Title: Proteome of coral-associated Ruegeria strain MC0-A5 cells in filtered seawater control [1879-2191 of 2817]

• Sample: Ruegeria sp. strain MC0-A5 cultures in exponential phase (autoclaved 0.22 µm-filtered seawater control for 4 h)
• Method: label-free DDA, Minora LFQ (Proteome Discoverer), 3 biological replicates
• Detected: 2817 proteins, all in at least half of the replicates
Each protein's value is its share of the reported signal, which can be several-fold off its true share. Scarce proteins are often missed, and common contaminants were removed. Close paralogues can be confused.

• A5_04361 (Glycine cleavage system transcriptional activator): 19 ppm
• A5_02543 (putative ribonucleotide transport ATP-binding protein mkl): 19 ppm
• A5_04156 (Dihydrofolate synthase/folylpolyglutamate synthase): 19 ppm, found in 2 of 3
• B4_02133 (Carboxylesterase 2): 19 ppm
• A5_04115 (D-inositol-3-phosphate glycosyltransferase): 19 ppm
• A5_02538 (Orotate phosphoribosyltransferase): 19 ppm
• A5_03232 (hypothetical protein): 19 ppm, found in 2 of 3
• A5_04300 (Sulfoquinovose isomerase): 19 ppm
• A5_03460 (hypothetical protein): 19 ppm
• B4_03088 (Homogentisate 1,2-dioxygenase): 18 ppm, found in 2 of 3
• B4_00672 (N5-carboxyaminoimidazole ribonucleotide mutase): 18 ppm
• A5_00622 (hypothetical protein): 18 ppm
• A5_02263 (hypothetical protein): 18 ppm
• A5_00956 (Ribosomal large subunit pseudouridine synthase C): 18 ppm
• A5_00446 (L-threonine dehydratase biosynthetic IlvA): 18 ppm
• B4_01823 (Hypoxanthine phosphoribosyltransferase): 18 ppm, found in 2 of 3
• BG7_01628 (Membrane lipoprotein TmpC): 18 ppm
• A5_02803 (Sarcosine oxidase subunit alpha): 18 ppm
• A5_03502 (Transcriptional repressor PaaX): 18 ppm
• A5_03708 (hypothetical protein): 18 ppm
• B4_04663 (hypothetical protein): 18 ppm
• BG7_03179 (Serine hydroxymethyltransferase 2): 18 ppm
• A5_03388 (Holliday junction ATP-dependent DNA helicase RuvA): 18 ppm
• A5_02278 (Ditrans,polycis-undecaprenyl-diphosphate synthase ((2E,6E)-farnesyl-diphosphate specific)): 18 ppm
• B4_04815 (Glycerol kinase): 18 ppm
• A5_02603 (Ferric uptake regulation protein): 18 ppm
• A5_04111 (Decaprenylphosphoryl-beta-D-ribose oxidase): 18 ppm
• B4_03285 (HTH-type transcriptional repressor RspR): 18 ppm, found in 2 of 3
• BG7_00444 (RNA polymerase-binding transcription factor CarD): 18 ppm
• BG7_01270 (Enoyl-[acyl-carrier-protein] reductase): 18 ppm
• B4_02869 (HTH-type transcriptional regulator DmlR): 18 ppm
• B4_02059 (UDP-3-O-acylglucosamine N-acyltransferase): 18 ppm
• BG7_00216 (hypothetical protein): 18 ppm, found in 2 of 3
• B4_04733 (Chromosomal replication initiator protein DnaA): 17 ppm
• BG7_02679 (Arylsulfatase): 17 ppm
• A5_01250 (putative aminotransferase): 17 ppm
• A5_02224 (hypothetical protein): 17 ppm
• BG7_01612 (hypothetical protein): 17 ppm
• A5_01499 (Polyphenol oxidase): 17 ppm
• B4_02945 (D-inositol-3-phosphate glycosyltransferase): 17 ppm
• B4_01113 (UDP-N-acetylmuramoylalanine--D-glutamate ligase): 17 ppm
• BG7_02625 (hypothetical protein): 17 ppm
• A5_02427 (hypothetical protein): 17 ppm
• B4_00934 (hypothetical protein): 17 ppm
• A5_00507 (hypothetical protein): 17 ppm
• B4_04395 (33 kDa chaperonin): 17 ppm
• A5_02232 (Phosphoribosylformylglycinamidine synthase subunit PurL): 17 ppm
• A5_00495 (D-inositol-3-phosphate glycosyltransferase): 17 ppm
• B4_02758 (KHG/KDPG aldolase): 17 ppm
• B4_03085 (Iron-sulfur cluster carrier protein): 17 ppm
• A5_00820 (hypothetical protein): 17 ppm
• B4_02820 (Bifunctional protein FolD protein): 17 ppm
• A5_03319 (Serine--glyoxylate aminotransferase): 17 ppm
• B4_00232 (Glutamine transport ATP-binding protein GlnQ): 17 ppm, found in 2 of 3
• A5_02964 (Riboflavin-binding protein RibY): 17 ppm
• A5_02212 (Putative glutamate--cysteine ligase 2): 17 ppm
• A5_01961 (RNA polymerase-associated protein RapA): 17 ppm, found in 2 of 3
• B4_03292 (Histidinol dehydrogenase): 17 ppm
• A5_01784 (Acetolactate synthase): 17 ppm
• A5_00715 (hypothetical protein): 17 ppm
• A5_00141 (hypothetical protein): 17 ppm
• A5_00150 (HTH-type transcriptional regulator SutR): 17 ppm
• A5_00698 (putative 2,4-dienoyl-CoA reductase): 17 ppm
• A5_02009 (hypothetical protein): 17 ppm
• B4_02023 (Rhamnolipids biosynthesis 3-oxoacyl-[acyl-carrier-protein] reductase): 17 ppm
• A5_03379 (Cell division coordinator CpoB): 17 ppm
• A5_01795 (Precorrin-8X methylmutase): 17 ppm
• B4_04869 (hypothetical protein): 17 ppm
• A5_03569 (D-alanyl-D-alanine carboxypeptidase DacB): 17 ppm
• B4_04547 (cytosol aminopeptidase): 16 ppm, found in 2 of 3
• A5_00386 (N-acetylmuramate alpha-1-phosphate uridylyltransferase): 16 ppm
• B4_02457 (Serine acetyltransferase): 16 ppm
• BG7_04208 (hypothetical protein): 16 ppm
• B4_04485 (Chaperone protein TorD): 16 ppm, found in 2 of 3
• A5_01181 (dTTP/UTP pyrophosphatase): 16 ppm
• A5_01544 (hypothetical protein): 16 ppm
• BG7_00043 (hypothetical protein): 16 ppm
• A5_03756 (3-oxoacyl-[acyl-carrier-protein] reductase FabG): 16 ppm
• B4_04851 (Solute-binding protein): 16 ppm
• B4_02794 (Cytochrome c oxidase subunit 2): 16 ppm, found in 2 of 3
• B4_04648 (Ribosomal silencing factor RsfS): 16 ppm
• A5_01204 (hypothetical protein): 16 ppm
• A5_02718 (hypothetical protein): 16 ppm, found in 2 of 3
• A5_01983 (Glutamine--fructose-6-phosphate aminotransferase [isomerizing]): 16 ppm
• A5_02563 (Vitamin B12 import ATP-binding protein BtuD): 16 ppm
• A5_03968 (hypothetical protein): 16 ppm
• A5_00499 (HTH-type transcriptional regulator FarR): 16 ppm
• B4_03004 (Ribonuclease 3): 16 ppm
• BG7_03314 (Sarcosine oxidase subunit alpha): 16 ppm
• B4_02814 (hypothetical protein): 16 ppm
• BG7_00461 (hypothetical protein): 16 ppm
• A5_03220 (GTP 3',8-cyclase): 16 ppm
• B4_04880 (Phenylserine dehydratase): 16 ppm
• A5_02061 (D-erythritol 1-phosphate dehydrogenase): 16 ppm
• B4_01149 (hypothetical protein): 16 ppm
• B4_00638 (Glutathione-specific gamma-glutamylcyclotransferase): 16 ppm
• B4_02750 (Valine--tRNA ligase): 16 ppm
• A5_00084 (Ribosome hibernation promotion factor): 16 ppm
• A5_03004 (Disulfide-bond oxidoreductase YfcG): 16 ppm
• A5_02609 (Anhydro-N-acetylmuramic acid kinase): 16 ppm
• B4_02095 (hypothetical protein): 16 ppm
• A5_03807 (putative D-xylose utilization operon transcriptional repressor): 16 ppm
• A5_03376 (Putative metal-sulfur cluster biosynthesis proteins YuaD): 16 ppm
• A5_01218 (hypothetical protein): 16 ppm
• B4_00141 (hypothetical protein): 16 ppm
• A5_02961 (putative protein YcgM): 15 ppm, found in 2 of 3
• B4_00114 (Phosphate acetyltransferase): 15 ppm
• B4_04717 (Translation initiation factor IF-2): 15 ppm
• B4_02784 (putative FAD-linked oxidoreductase): 15 ppm
• B4_04781 (putative ABC transporter ATP-binding protein YadG): 15 ppm
• BG7_02312 (hypothetical protein): 15 ppm
• A5_02379 (Lipopolysaccharide export system ATP-binding protein LptB): 15 ppm
• B4_03017 (4-hydroxy-3-methylbut-2-enyl diphosphate reductase): 15 ppm
• A5_00198 (hypothetical protein): 15 ppm
• B4_01632 (Pyruvate, phosphate dikinase): 15 ppm
• B4_04541 (Vitamin B12 import ATP-binding protein BtuD): 15 ppm
• B4_00656 (Low specificity L-threonine aldolase): 15 ppm
• A5_00726 (HTH-type transcriptional repressor NagR): 15 ppm
• B4_00079 (Acetyl-CoA acetyltransferase): 15 ppm
• B4_03397 (hypothetical protein): 15 ppm
• BG7_02044 (Ribosome maturation factor RimP): 15 ppm
• A5_00249 (Diaminopimelate epimerase): 15 ppm
• A5_03640 (Ethylmalonyl-CoA mutase): 15 ppm
• A5_01475 (Bifunctional riboflavin kinase/FMN adenylyltransferase): 15 ppm
• B4_03494 (hypothetical protein): 15 ppm
• A5_00799 (hypothetical protein): 15 ppm, found in 2 of 3
• BG7_00093 (Lipopolysaccharide export system ATP-binding protein LptB): 15 ppm
• A5_00071 (Proline iminopeptidase): 15 ppm
• BG7_02193 (Transcription termination factor Rho): 15 ppm
• A5_01088 (Spermidine/putrescine-binding periplasmic protein): 15 ppm
• A5_00766 (HTH-type transcriptional regulator McbR): 15 ppm
• A5_01612 (2',3'-cyclic-nucleotide 2'-phosphodiesterase): 15 ppm
• BG7_00579 (hypothetical protein): 15 ppm
• B4_01118 (UDP-N-acetylglucosamine--N-acetylmuramyl- (pentapeptide) pyrophosphoryl-undecaprenol N-acetylglucosamine transferase): 15 ppm
• A5_04055 (Glucokinase): 15 ppm
• A5_01197 (Hypotaurine/taurine--pyruvate aminotransferase): 15 ppm
• B4_03236 (hypothetical protein): 15 ppm
• A5_00893 (hypothetical protein): 15 ppm
• BG7_04319 (hypothetical protein): 15 ppm
• A5_00709 (hypothetical protein): 15 ppm
• A5_00743 (hypothetical protein): 15 ppm
• B4_01808 (hypothetical protein): 15 ppm
• B4_03869 (hypothetical protein): 15 ppm
• B4_03267 (Poly(3-hydroxyalkanoate) polymerase subunit PhaC): 15 ppm, found in 2 of 3
• BG7_02742 (Membrane protein insertase YidC): 15 ppm, found in 2 of 3
• B4_05097 (HTH-type transcriptional regulator CynR): 15 ppm
• BG7_02446 (Peroxiredoxin): 15 ppm
• B4_03191 (1-deoxy-D-xylulose-5-phosphate synthase): 14 ppm
• A5_04097 (Transcriptional regulatory protein OmpR): 14 ppm
• B4_02247 (DNA repair protein RadA): 14 ppm, found in 2 of 3
• B4_01498 (Dihydroxy-acid dehydratase): 14 ppm
• A5_02968 (Putative L-lactate dehydrogenase operon regulatory protein): 14 ppm
• B4_02732 (putative GTPase): 14 ppm
• A5_02633 (dCTP deaminase, dUMP-forming): 14 ppm
• A5_00749 (HTH-type transcriptional repressor GlaR): 14 ppm
• B4_02034 (hypothetical protein): 14 ppm
• B4_02708 (ATP-dependent Clp protease proteolytic subunit): 14 ppm
• B4_01843 (Flavodoxin/ferredoxin--NADP reductase): 14 ppm
• A5_00401 (Oligopeptide transport ATP-binding protein OppD): 14 ppm
• B4_03923 (ATP-dependent RecD-like DNA helicase): 14 ppm
• B4_02092 (hypothetical protein): 14 ppm
• BG7_01250 (Flavin-dependent tryptophan halogenase RebH): 14 ppm
• A5_03747 (Ribosomal RNA small subunit methyltransferase E): 14 ppm
• B4_04661 (hypothetical protein): 14 ppm
• A5_02007 (hypothetical protein): 14 ppm
• B4_01361 (NAD(P) transhydrogenase subunit beta): 14 ppm
• A5_00863 (Recombination protein RecR): 14 ppm
• A5_03081 (hypothetical protein): 14 ppm
• B4_00662 (putative manganese-dependent inorganic pyrophosphatase): 14 ppm
• A5_00668 (hypothetical protein): 14 ppm
• A5_01282: 14 ppm
• A5_02420 (hypothetical protein): 14 ppm
• B4_04954 (hypothetical protein): 14 ppm
• A5_01457 (hypothetical protein): 14 ppm
• A5_03463 (3-hydroxydecanoyl-[acyl-carrier-protein] dehydratase): 14 ppm
• BG7_04327 (O-ureido-L-serine synthase): 14 ppm
• A5_00506 (hypothetical protein): 14 ppm
• A5_01045 (HTH-type transcriptional regulator ZntR): 14 ppm
• A5_01248 (Tn3 family transposase TnXax1): 14 ppm
• B4_00558 (sn-glycerol-3-phosphate-binding periplasmic protein UgpB): 14 ppm
• A5_02590 (Peptide chain release factor RF1): 14 ppm
• B4_00691 (Pyrroline-5-carboxylate reductase): 14 ppm
• A5_01567 (hypothetical protein): 14 ppm, found in 2 of 3
• A5_00229 (Acyl-CoA dehydrogenase): 14 ppm
• B4_02155 (Peptidyl-prolyl cis-trans isomerase D): 14 ppm, found in 2 of 3
• B4_03247 (N-acetyl-D-glucosamine kinase): 14 ppm, found in 2 of 3
• B4_04344 (2-oxoisovalerate dehydrogenase subunit alpha): 14 ppm
• A5_00223 (3-oxoacyl-[acyl-carrier-protein] reductase FabG): 14 ppm
• B4_00632 (DNA-binding transcriptional activator DecR): 14 ppm
• A5_01371 (hypothetical protein): 14 ppm
• BG7_03592 (Pseudouridine-5'-phosphate glycosidase): 14 ppm
• A5_02085 (hypothetical protein): 14 ppm
• A5_02906 (2-keto-3-deoxy-L-fuconate dehydrogenase): 14 ppm
• BG7_03660 (hypothetical protein): 14 ppm
• A5_01685 (hypothetical protein): 14 ppm
• A5_01668 (hypothetical protein): 14 ppm
• A5_02198 (Queuine tRNA-ribosyltransferase): 14 ppm
• B4_00984 (hypothetical protein): 14 ppm
• BG7_03328 (Outer membrane protein assembly factor BamB): 14 ppm
• B4_02043 (hypothetical protein): 14 ppm
• A5_02714 (hypothetical protein): 14 ppm
• B4_04762 (Creatinase): 14 ppm
• BG7_01153 (DNA topoisomerase 1): 13 ppm
• B4_03819 (Molybdenum cofactor biosynthesis protein B): 13 ppm
• A5_02794 (Multidrug resistance protein MdtC): 13 ppm
• B4_04037 (hypothetical protein): 13 ppm, found in 2 of 3
• BG7_00593 (V-type proton ATPase subunit E): 13 ppm
• B4_02250 (Amidophosphoribosyltransferase): 13 ppm
• A5_01759 (hypothetical protein): 13 ppm
• A5_01958 (hypothetical protein): 13 ppm
• B4_01103 (DNA helicase II): 13 ppm
• B4_02843 (Transaldolase): 13 ppm, found in 2 of 3
• A5_02530 (DNA-binding transcriptional regulator NtrC): 13 ppm
• B4_01915 (Phosphoribosylaminoimidazole-succinocarboxamide synthase): 13 ppm, found in 2 of 3
• B4_00170 (50S ribosomal protein L10): 13 ppm, found in 2 of 3
• B4_03548 (Bifunctional transcriptional activator/DNA repair enzyme Ada): 13 ppm
• A5_01842 (Aspartate/prephenate aminotransferase): 13 ppm
• BG7_00474 (hypothetical protein): 13 ppm
• B4_00136 (hypothetical protein): 13 ppm
• B4_01317 (Gamma-glutamylputrescine synthetase PuuA): 13 ppm
• BG7_00611 (D-xylose-binding periplasmic protein): 13 ppm
• B4_03014 (DNA-directed RNA polymerase subunit omega): 13 ppm
• B4_02152 (Enoyl-[acyl-carrier-protein] reductase): 13 ppm
• A5_00834 (Homocysteine S-methyltransferase): 13 ppm
• A5_03715 (Multidrug resistance protein MdtA): 13 ppm, found in 2 of 3
• A5_01505 (putative chaperone CsaA): 13 ppm
• BG7_03122 (1-deoxy-D-xylulose-5-phosphate synthase): 13 ppm
• A5_02376 (hypothetical protein): 13 ppm
• B4_00421 (Ribose import ATP-binding protein RbsA): 13 ppm, found in 2 of 3
• A5_03378 (tRNA(Ile)-lysidine synthase): 13 ppm
• A5_00284 (Denitrification regulatory protein NirQ): 13 ppm
• B4_02146 (hypothetical protein): 13 ppm, found in 2 of 3
• A5_03214 (8-amino-3,8-dideoxy-alpha-D-manno-octulosonate transaminase): 13 ppm
• A5_03574 (REP-associated tyrosine transposase): 13 ppm
• B4_04038 (Dicamba O-demethylase 1, ferredoxin reductase component): 13 ppm
• B4_05381 (Ribonucleoside-diphosphate reductase subunit alpha 2): 13 ppm
• A5_02598 (hypothetical protein): 13 ppm
• A5_01803 (hypothetical protein): 13 ppm
• B4_03097 (2-succinylbenzoate--CoA ligase): 13 ppm
• B4_02650 (NAD kinase): 13 ppm
• A5_00228 (hypothetical protein): 13 ppm
• B4_03045 (Phosphate import ATP-binding protein PstB): 13 ppm, found in 2 of 3
• A5_00646 (Sugar fermentation stimulation protein A): 13 ppm
• A5_03824 (Transcriptional regulatory protein UhpA): 13 ppm
• B4_02875 (Putative formate dehydrogenase): 13 ppm
• B4_00848 (putative fructoselysine utilization operon transcriptional repressor): 13 ppm, found in 2 of 3
• A5_00552 (5-dehydro-2-deoxygluconokinase): 12 ppm
• A5_02626 (hypothetical protein): 12 ppm
• B4_00159 (hypothetical protein): 12 ppm
• B4_04259 (Bifunctional aspartate aminotransferase and L-aspartate beta-decarboxylase): 12 ppm, found in 2 of 3
• A5_00614 (NAD/NADP-dependent betaine aldehyde dehydrogenase): 12 ppm
• A5_04286 (UDP-glucose 6-dehydrogenase): 12 ppm, found in 2 of 3
• A5_00122 (hypothetical protein): 12 ppm, found in 2 of 3
• A5_02784 (Protein translocase subunit SecD): 12 ppm
• A5_01816 (Cobyric acid synthase): 12 ppm
• A5_04052 (Taurine import ATP-binding protein TauB): 12 ppm
• B4_02757 (Serine--glyoxylate aminotransferase): 12 ppm
• A5_00535 (hypothetical protein): 12 ppm
• A5_00598 (Isopentenyl-diphosphate Delta-isomerase): 12 ppm
• B4_01092 (hypothetical protein): 12 ppm
• A5_03225 (Acetylornithine deacetylase): 12 ppm
• B4_03724 (hypothetical protein): 12 ppm, found in 2 of 3
• B4_01773 (Single-stranded DNA-binding protein): 12 ppm
• B4_02876 (Ion-translocating oxidoreductase complex subunit C): 12 ppm
• BG7_01418 (hypothetical protein): 12 ppm
• B4_02425 (Penicillin-binding protein 1A): 12 ppm
• BG7_00192 (hypothetical protein): 12 ppm
• A5_01609 (Guanine deaminase): 12 ppm
• BG7_00536 (hypothetical protein): 12 ppm, found in 2 of 3
• A5_00683 (hypothetical protein): 12 ppm
• B4_02576 (hypothetical protein): 12 ppm
• B4_02033 (hypothetical protein): 12 ppm
• A5_00214 (Alpha-ketoglutaric semialdehyde dehydrogenase): 12 ppm
• B4_03878 (Cell division ATP-binding protein FtsE): 12 ppm
• B4_05037 (hypothetical protein): 12 ppm
• BG7_00773 (Glutathione-binding protein GsiB): 12 ppm, found in 2 of 3
• BG7_04127 (Vitamin B12-binding protein): 12 ppm
• B4_03057 (hypothetical protein): 12 ppm
• BG7_02631 (Sulfoacetaldehyde acetyltransferase): 12 ppm
• A5_02924 (Inositol 2-dehydrogenase/D-chiro-inositol 3-dehydrogenase): 12 ppm
• BG7_01322 (hypothetical protein): 12 ppm
• A5_02138 (hypothetical protein): 12 ppm
• BG7_00113 (Elongation factor Ts): 12 ppm, found in 2 of 3
• B4_02831 (Tol-Pal system protein TolR): 12 ppm
• BG7_03370 (hypothetical protein): 12 ppm, found in 2 of 3
• B4_01190 (hypothetical protein): 12 ppm
• B4_01310 (hypothetical protein): 12 ppm
• A5_00120 (hypothetical protein): 12 ppm
• B4_01448 (Ribonuclease J): 12 ppm
• B4_03912 (Succinate dehydrogenase iron-sulfur subunit): 12 ppm, found in 2 of 3
• BG7_00820 (UDP-N-acetylmuramate--L-alanine ligase): 12 ppm
• B4_00649 (ATP synthase subunit beta): 12 ppm, found in 2 of 3
• B4_00915 (Isocitrate dehydrogenase): 12 ppm
• B4_04716 (hypothetical protein): 12 ppm
• B4_04879 (hypothetical protein): 12 ppm
• A5_04148 (hypothetical protein): 12 ppm
• A5_03456 (PhoH-like protein): 12 ppm, found in 2 of 3
• B4_01725 (Ornithine cyclodeaminase): 11 ppm
• BG7_02784 (hypothetical protein): 11 ppm, found in 2 of 3
• A5_02846 (hypothetical protein): 11 ppm
• B4_03232 (hypothetical protein): 11 ppm
• B4_00640 (hypothetical protein): 11 ppm, found in 2 of 3
• BG7_01341 (Transcriptional regulatory protein CreB): 11 ppm
• A5_00931 (hypothetical protein): 11 ppm
• BG7_00389 (Arginase): 11 ppm
• B4_00927 (hypothetical protein): 11 ppm
• A5_03364 (hypothetical protein): 11 ppm
• A5_02917 (2-hydroxy-3-oxopropionate reductase): 11 ppm
• B4_01759 (Transcriptional regulatory protein CusR): 11 ppm
• A5_01227 (Signal recognition particle protein): 11 ppm
• A5_01955 (Octanoyltransferase): 11 ppm, found in 2 of 3
• A5_02876 (Group 1 truncated hemoglobin GlbN): 11 ppm
• BG7_02164 (Photosynthetic apparatus regulatory protein RegA): 11 ppm